Proteins of the adult female mouse right ventricle (rows 1–260 of 2087)

Right ventricle tissue was dissected from wild-type adult female mice aged 7 to 22 months and homogenized whole for label-free proteomic profiling. The mice served as controls in a study of CRBP1 (Rbp1) deficiency; CRBP1 binds retinol and channels it toward synthesis of retinoic acid, the active form of vitamin A.

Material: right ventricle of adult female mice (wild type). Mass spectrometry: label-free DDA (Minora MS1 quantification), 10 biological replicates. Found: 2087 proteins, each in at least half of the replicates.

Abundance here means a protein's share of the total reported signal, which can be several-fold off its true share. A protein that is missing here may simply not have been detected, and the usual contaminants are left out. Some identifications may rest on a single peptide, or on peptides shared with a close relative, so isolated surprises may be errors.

Myh6 (Myosin-6): 15%; Hbb-bs (Beta-globin): 8.6%; Hba-a1 (Alpha globin 1): 5.6%; Alb (Albumin): 3.4%; Mb (Myoglobin): 2.8%; Atp5f1b (ATP synthase F(1) complex catalytic subunit beta, mitochondrial): 2.5%; Myl3 (Myosin light chain 3): 2.5%; Atp5f1a (ATP synthase F(1) complex subunit alpha, mitochondrial): 2.2%; Myl2 (Myosin regulatory light chain 2, ventricular/cardiac muscle isoform): 1.8%; Tpm1 (Tropomyosin alpha-1 chain): 1.5%; Aco2 (Aconitate hydratase, mitochondrial): 1.3%; Slc25a4 (ADP/ATP translocase 1): 1.2%; Fabp3 (Fatty acid-binding protein, heart): 1.1%; Mdh2 (Malate dehydrogenase, mitochondrial): 1%; Idh2 (Isocitrate dehydrogenase [NADP], mitochondrial): 0.94%; Atp2a2 (Sarcoplasmic/endoplasmic reticulum calcium ATPase 2): 0.82%; Actn2 (Alpha-actinin-2): 0.76%; Acaa2 (3-ketoacyl-CoA thiolase, mitochondrial): 0.73%.
Mybpc3 (Myosin-binding protein C, cardiac-type): 0.7%; Cox6a2 (Cytochrome c oxidase subunit 6A2, mitochondrial): 0.68%; Ckm (Creatine kinase M-type): 0.62%; Ckmt2 (Creatine kinase S-type, mitochondrial): 0.59%; Hadha (Trifunctional enzyme subunit alpha, mitochondrial): 0.54%; Mdh1 (Malate dehydrogenase, cytoplasmic): 0.54%; Aldoa (Fructose-bisphosphate aldolase A): 0.51%; Des (Desmin): 0.51%; Tnnt2 (Troponin T, cardiac muscle): 0.49%; Etfb (Electron transfer flavoprotein subunit beta): 0.49%; Gapdh (Glyceraldehyde-3-phosphate dehydrogenase): 0.49%; Hadhb (Trifunctional enzyme subunit beta, mitochondrial): 0.47%; Got2 (Aspartate aminotransferase, mitochondrial): 0.46%; Etfa (Electron transfer flavoprotein subunit alpha, mitochondrial): 0.43%; Acadvl (Very long-chain specific acyl-CoA dehydrogenase, mitochondrial): 0.42%; Cs (Citrate synthase, mitochondrial): 0.41%; Eno3 (Beta-enolase): 0.41%; Cox4i1 (Cytochrome c oxidase subunit 4 isoform 1, mitochondrial): 0.4%.
Uqcrc1 (Cytochrome b-c1 complex subunit 1, mitochondrial): 0.4%; Tnni3 (Troponin I, cardiac muscle): 0.37%; Sdha (Succinate dehydrogenase [ubiquinone] flavoprotein subunit, mitochondrial): 0.33%; Acadl (Long-chain-specific acyl-CoA dehydrogenase, mitochondrial): 0.33%; Atp5pd (ATP synthase peripheral stalk subunit d, mitochondrial): 0.31%; Uqcrc2 (Cytochrome b-c1 complex subunit 2, mitochondrial): 0.3%; Casq2 (Calsequestrin-2): 0.29%; Pcx (Pyruvate carboxylase): 0.29%; Rps27a (Ubiquitin-ribosomal protein eS31 fusion protein): 0.29%; Pdhb (Pyruvate dehydrogenase E1 component subunit beta, mitochondrial): 0.28%; Acadm (Medium-chain specific acyl-CoA dehydrogenase, mitochondrial): 0.28%; Ndufa4 (Cytochrome c oxidase subunit NDUFA4): 0.28%; Ndufs1 (NADH-ubiquinone oxidoreductase 75 kDa subunit, mitochondrial): 0.27%; Pkm (Pyruvate kinase PKM): 0.27%; Ldhb (L-lactate dehydrogenase B chain): 0.26%; Idh3a (Isocitrate dehydrogenase): 0.26%; Slc25a3 (MCG10343, isoform CRA_b): 0.25%; Vdac1 (Non-selective voltage-gated ion channel VDAC1): 0.25%.
Cox5a (Cytochrome c oxidase subunit 5A, mitochondrial): 0.25%; Hspd1 (60 kDa heat shock protein, mitochondrial): 0.24%; Tf (Serotransferrin): 0.24%; Hspa8 (Heat shock cognate 71 kDa protein): 0.24%; Atp5f1d (ATP synthase F(1) complex subunit delta, mitochondrial): 0.23%; Atp5po (ATP synthase peripheral stalk subunit OSCP, mitochondrial): 0.23%; Fh (Fumarate hydratase, mitochondrial): 0.23%; Ogdh (2-oxoglutarate dehydrogenase complex component E1): 0.23%; Aldh5a1 (Succinate-semialdehyde dehydrogenase, mitochondrial): 0.22%; Vim (Vimentin): 0.22%; Etfdh (Electron transfer flavoprotein-ubiquinone oxidoreductase, mitochondrial): 0.22%; Acat1 (Acetyl-CoA acetyltransferase, mitochondrial): 0.21%; Pdha1 (Pyruvate dehydrogenase E1 component subunit alpha, somatic form, mitochondrial): 0.21%; Tnnc1 (Troponin C, slow skeletal and cardiac muscles): 0.21%; Sucla2 (Succinate--CoA ligase [ADP-forming] subunit beta, mitochondrial): 0.2%; Pygm (Glycogen phosphorylase, muscle form): 0.2%; Atp5c1 (ATP synthase subunit gamma): 0.2%; Tpi1 (Triosephosphate isomerase): 0.2%.
Pgk1 (Phosphoglycerate kinase 1): 0.2%; Atp5pf (ATP synthase peripheral stalk subunit F6, mitochondrial): 0.19%; Sod1 (Superoxide dismutase [Cu-Zn]): 0.19%; Echs1 (Enoyl-CoA hydratase, mitochondrial): 0.19%; Got1 (Aspartate aminotransferase, cytoplasmic): 0.19%; Hspa9 (Stress-70 protein, mitochondrial): 0.18%; Ttn (Titin): 0.18%; Sdhb (Succinate dehydrogenase [ubiquinone] iron-sulfur subunit, mitochondrial): 0.18%; Gm11273 (Cytochrome c oxidase subunit 5B, mitochondrial): 0.18%; Immt (MICOS complex subunit MIC60): 0.17%; Cpt1b (Carnitine O-palmitoyltransferase 1, muscle isoform): 0.17%; Cox6b1 (Cytochrome c oxidase subunit 6B1): 0.17%; Cycs (Cytochrome c, somatic): 0.17%; Eci1 (Enoyl-CoA delta isomerase 1, mitochondrial): 0.17%; Apoa1 (Apolipoprotein A-I): 0.16%; Ldb3 (LIM domain-binding protein 3): 0.16%; Acsl1 (Long-chain-fatty-acid--CoA ligase 1): 0.16%; Ndufv1 (NADH dehydrogenase [ubiquinone] flavoprotein 1, mitochondrial): 0.16%.
Hsp90ab1 (Heat shock protein HSP 90-beta): 0.15%; H4c1 (Histone H4): 0.15%; Cox7a1 (Cytochrome c oxidase subunit 7A1, mitochondrial): 0.15%; Atp5pb (ATP synthase peripheral stalk subunit b, mitochondrial): 0.15%; Cryab (Alpha-crystallin B chain): 0.15%; Ldha (L-lactate dehydrogenase): 0.14%; Atp5me (ATP synthase F(0) complex subunit e, mitochondrial): 0.14%; Dld (Dihydrolipoyl dehydrogenase, mitochondrial): 0.14%; Fhl2 (Four and a half LIM domains protein 2): 0.14%; Cox6c (Cytochrome c oxidase subunit 6C): 0.14%; Csrp3 (Cysteine and glycine-rich protein 3): 0.13%; Uqcrfs1 (Cytochrome b-c1 complex subunit Rieske, mitochondrial): 0.13%; Hadh (Hydroxyacyl-coenzyme A dehydrogenase, mitochondrial): 0.13%; Fabp4 (Fatty acid-binding protein, adipocyte): 0.13%; Sptan1 (Spectrin alpha chain, non-erythrocytic 1): 0.13%; Actb (Actin, cytoplasmic 1): 0.12%; Cyc1 (Cytochrome c1, heme protein, mitochondrial): 0.12%; Myom2 (Myomesin 2): 0.12%.
Sod2 (Superoxide dismutase [Mn], mitochondrial): 0.12%; Dlat (Dihydrolipoyllysine-residue acetyltransferase component of pyruvate dehydrogenase complex, mitochondrial): 0.12%; Ahnak (AHNAK nucleoprotein (desmoyokin)): 0.12%; Fgb (Fibrinogen beta chain): 0.12%; Hist1h2bq (Histone H2B): 0.12%; Idh3b (Isocitrate dehydrogenase): 0.12%; Srl (Sarcalumenin): 0.11%; Acta1 (Actin, alpha skeletal muscle): 0.11%; Pygb (Glycogen phosphorylase, brain form): 0.11%; Vcl (Vinculin): 0.1%; Myom1 (Myomesin-1): 0.1%; Pgam2 (Phosphoglycerate mutase 2): 0.1%; Rpsa (Small ribosomal subunit protein uS2): 0.1%; Lmna (Prelamin-A/C): 0.1%; Gatd3 (Glutamine amidotransferase-like class 1 domain-containing protein 3, mitochondrial): 0.098%; Prdx5 (Peroxiredoxin-5, mitochondrial): 0.097%; Atp1a1 (Sodium/potassium-transporting ATPase subunit alpha-1): 0.097%; Aldh6a1 (Methylmalonate-semialdehyde/malonate-semialdehyde dehydrogenase [acylating], mitochondrial): 0.097%.
Cpt2 (Carnitine O-palmitoyltransferase 2, mitochondrial): 0.095%; Mtco2 (Cytochrome c oxidase subunit 2): 0.094%; Ivd (Isovaleryl-CoA dehydrogenase, mitochondrial): 0.094%; Acot2 (Acyl-coenzyme A thioesterase 2, mitochondrial): 0.093%; Tubb4b (Tubulin beta-4B chain): 0.092%; Ech1 (Delta(3,5)-Delta(2,4)-dienoyl-CoA isomerase, mitochondrial): 0.092%; Ndufs2 (NADH dehydrogenase [ubiquinone] iron-sulfur protein 2, mitochondrial): 0.091%; Serpina1d (Alpha-1-antitrypsin 1-4): 0.091%; Prdx3 (Thioredoxin-dependent peroxide reductase, mitochondrial): 0.091%; Suclg1 (Succinate--CoA ligase [ADP/GDP-forming] subunit alpha, mitochondrial): 0.09%; Itpa (Inosine triphosphate pyrophosphatase): 0.089%; Rps3a (Small ribosomal subunit protein eS1): 0.088%; Tufm (Elongation factor Tu, mitochondrial): 0.087%; Acads (Short-chain specific acyl-CoA dehydrogenase, mitochondrial): 0.087%; Decr1 (2,4-dienoyl-CoA reductase [(3E)-enoyl-CoA-producing], mitochondrial): 0.087%; Dlst (Dihydrolipoyllysine-residue succinyltransferase component of 2-oxoglutarate dehydrogenase complex, mitochondrial): 0.086%; Dsp (Desmoplakin): 0.084%; Uqcrh (Cytochrome b-c1 complex subunit 6, mitochondrial): 0.083%.
Ndufa10 (NADH dehydrogenase [ubiquinone] 1 alpha subcomplex subunit 10, mitochondrial): 0.083%; Aldh2 (Aldehyde dehydrogenase, mitochondrial): 0.083%; Hspg2 (Basement membrane-specific heparan sulfate proteoglycan core protein): 0.082%; Oxct1 (Succinyl-CoA:3-ketoacid coenzyme A transferase 1, mitochondrial): 0.082%; Uqcrb (Cytochrome b-c1 complex subunit 7): 0.082%; Slc25a12 (Electrogenic aspartate/glutamate antiporter SLC25A12, mitochondrial): 0.079%; Sptbn1 (Spectrin beta chain, non-erythrocytic 1): 0.078%; Pln (Phospholamban): 0.078%; Myoz2 (Myozenin-2): 0.076%; Col6a3 (Collagen, type VI, alpha 3): 0.076%; Ndufv2 (NADH dehydrogenase [ubiquinone] flavoprotein 2, mitochondrial): 0.075%; Gm20390 (Nucleoside diphosphate kinase): 0.075%; Nebl (Nebulette): 0.074%; Cct3 (T-complex protein 1 subunit gamma): 0.073%; Flnc (Filamin-C): 0.073%; Ca2 (Carbonic anhydrase 2): 0.073%; Crat (Carnitine O-acetyltransferase): 0.072%; Vdac2 (Voltage-dependent anion-selective channel protein 2): 0.072%.
Ndufb10 (NADH dehydrogenase [ubiquinone] 1 beta subcomplex subunit 10): 0.071%; Psma1 (Proteasome subunit alpha type-1): 0.07%; Fga (Fibrinogen alpha chain): 0.07%; Akr1b1 (Aldo-keto reductase family 1 member B1): 0.07%; Idh3g (Isocitrate dehydrogenase [NAD] subunit gamma 1, mitochondrial): 0.069%; Ndufs3 (NADH dehydrogenase [ubiquinone] iron-sulfur protein 3, mitochondrial): 0.068%; Gpi (Glucose-6-phosphate isomerase): 0.068%; Ndufa5 (NADH dehydrogenase [ubiquinone] 1 alpha subcomplex subunit 5): 0.068%; Ndufa12 (NADH dehydrogenase [ubiquinone] 1 alpha subcomplex subunit 12): 0.066%; Pgm1 (Phosphoglucomutase-1): 0.065%; Prdx2 (Peroxiredoxin-2): 0.064%; Ndufa13 (NADH dehydrogenase [ubiquinone] 1 alpha subcomplex subunit 13): 0.063%; Prdx1 (Peroxiredoxin-1): 0.063%; Eno1 (Alpha-enolase): 0.062%; Ndufs7 (NADH dehydrogenase [ubiquinone] iron-sulfur protein 7, mitochondrial): 0.062%; Vcp (Transitional endoplasmic reticulum ATPase): 0.062%; Tln1 (Talin-1): 0.062%; Tuba4a (Tubulin alpha chain): 0.062%.
Ak1 (Adenylate kinase isoenzyme 1): 0.061%; Tagln2 (Transgelin-2): 0.06%; Ywhae (14-3-3 protein epsilon): 0.06%; H2az1 (Histone H2A.Z): 0.06%; Ndufs6 (NADH dehydrogenase [ubiquinone] iron-sulfur protein 6, mitochondrial): 0.06%; Eif5a (Eukaryotic translation initiation factor 5A-1): 0.06%; Phb2 (Prohibitin-2): 0.059%; Anxa6 (Annexin A6): 0.059%; Myh9 (Myosin-9): 0.059%; Hspe1 (10 kDa heat shock protein, mitochondrial): 0.059%; Uqcr10 (Cytochrome b-c1 complex subunit 9): 0.058%; Mtatp8 (ATP synthase F(0) complex subunit 8): 0.058%; Ndufa2 (NADH dehydrogenase [ubiquinone] 1 alpha subcomplex subunit 2): 0.056%; Ndufa6 (NADH dehydrogenase [ubiquinone] 1 alpha subcomplex subunit 6): 0.056%; Ndufb8 (NADH dehydrogenase [ubiquinone] 1 beta subcomplex subunit 8, mitochondrial): 0.056%; Hibch (3-hydroxyisobutyryl-CoA hydrolase, mitochondrial): 0.056%; Ndufs4 (NADH dehydrogenase [ubiquinone] iron-sulfur protein 4, mitochondrial): 0.055%; Hspa5 (Endoplasmic reticulum chaperone BiP): 0.054%.
Cox7a2 (Cytochrome c oxidase subunit 7A2, mitochondrial): 0.052%; Ndufb9 (NADH dehydrogenase [ubiquinone] 1 beta subcomplex subunit 9): 0.051%; Eef2 (Elongation factor 2): 0.051%; Serpina3k (Serine (or cysteine) peptidase inhibitor, clade A, member 3K): 0.051%; Lrpprc (Leucine-rich PPR motif-containing protein, mitochondrial): 0.051%; Ppif (Peptidyl-prolyl cis-trans isomerase F, mitochondrial): 0.05%; Ndufa7 (NADH dehydrogenase [ubiquinone] 1 alpha subcomplex subunit 7): 0.05%; Ppia (Peptidyl-prolyl cis-trans isomerase A): 0.049%; Lamc1 (Laminin subunit gamma-1): 0.049%; Ndufs8 (NADH dehydrogenase [ubiquinone] iron-sulfur protein 8, mitochondrial): 0.048%; Trim72 (Tripartite motif-containing protein 72): 0.048%; Acot13 (Acyl-coenzyme A thioesterase 13): 0.047%; Hpx (Hemopexin): 0.047%; Pdlim5 (ENH isoform 1e): 0.046%; Atp5mg (ATP synthase F(0) complex subunit g, mitochondrial): 0.046%; Ndufa8 (NADH dehydrogenase [ubiquinone] 1 alpha subcomplex subunit 8): 0.046%; Lama2 (Laminin subunit alpha-2): 0.046%; Cisd1 (CDGSH iron-sulfur domain-containing protein 1): 0.045%.
Spta1 (Spectrin alpha chain, erythrocytic 1): 0.045%; Atp5mf (ATP synthase F(0) complex subunit f, mitochondrial): 0.045%; Pdhx (Pyruvate dehydrogenase protein X component, mitochondrial): 0.045%; Acss1 (Acetyl-coenzyme A synthetase 2-like, mitochondrial): 0.044%; Aldh4a1 (Delta-1-pyrroline-5-carboxylate dehydrogenase, mitochondrial): 0.044%; Lamb1 (Laminin subunit beta-1): 0.044%; Atp5mk (ATP synthase F(0) complex subunit k, mitochondrial): 0.043%; Flna (Filamin-A): 0.043%; Hrc (Histidine rich calcium binding protein, isoform CRA_a): 0.042%; Selenbp1 (Methanethiol oxidase): 0.042%; Ryr2 (Ryanodine receptor 2): 0.042%; Pfkm (ATP-dependent 6-phosphofructokinase, muscle type): 0.041%; Aifm1 (Apoptosis-inducing factor 1, mitochondrial): 0.041%; Ndufa9 (NADH dehydrogenase [ubiquinone] 1 alpha subcomplex subunit 9, mitochondrial): 0.041%; Park7 (Parkinson disease protein 7 homolog): 0.041%; Fgg (Fibrinogen gamma chain): 0.041%; Tns1 (Tensin-1): 0.041%; Anxa2 (Annexin A2): 0.041%.
Ndufc2 (NADH dehydrogenase [ubiquinone] 1 subunit C2): 0.04%; Gstm1 (Glutathione S-transferase Mu 1): 0.04%; Ndufb11 (NADH dehydrogenase [ubiquinone] 1 beta subcomplex subunit 11, mitochondrial): 0.04%; Eef1a2 (Elongation factor 1-alpha 2): 0.04%; Naca (Nascent polypeptide-associated complex subunit alpha, muscle-specific form): 0.04%; Coq9 (Ubiquinone biosynthesis protein COQ9, mitochondrial): 0.04%; Hk2 (Hexokinase-2): 0.04%; Prdx6 (Peroxiredoxin-6): 0.04%; Opa1 (Dynamin-like GTPase OPA1, mitochondrial): 0.039%; Lonp1 (Lon protease homolog, mitochondrial): 0.039%; Pcca (Propionyl-CoA carboxylase alpha chain, mitochondrial): 0.039%; C3 (Complement C3): 0.038%; Ndufb7 (NADH dehydrogenase [ubiquinone] 1 beta subcomplex subunit 7): 0.038%; Dbt (Lipoamide acyltransferase component of branched-chain alpha-keto acid dehydrogenase complex, mitochondrial): 0.038%; Chchd3 (MICOS complex subunit Mic19): 0.037%; Ndufab1 (Acyl carrier protein, mitochondrial): 0.037%; Ehd4 (EH domain-containing protein 4): 0.037%; Ndufs5 (NADH dehydrogenase [ubiquinone] iron-sulfur protein 5): 0.037%.
Nipsnap2 (Protein NipSnap homolog 2): 0.037%; Ndufb4 (NADH dehydrogenase [ubiquinone] 1 beta subcomplex subunit 4): 0.037%; Plec (Plectin): 0.036%; Ndufb3 (NADH dehydrogenase [ubiquinone] 1 beta subcomplex subunit 3): 0.036%; Anxa5 (Annexin A5): 0.036%; Myl4 (Myosin light chain 4): 0.036%; Col6a2 (Collagen alpha-2(VI) chain): 0.036%; Nnt (NAD(P) transhydrogenase, mitochondrial): 0.036%.

The thin-walled right ventricle shows the same cardiac signature as heart muscle generally: Myh6, myoglobin, cardiac troponins and myosin light chains, together with abundant mitochondrial enzymes of fatty acid oxidation and respiration. Beta-globin, alpha globin and albumin are among the top rows, reflecting blood retained in the tissue, and complement factors are also detected.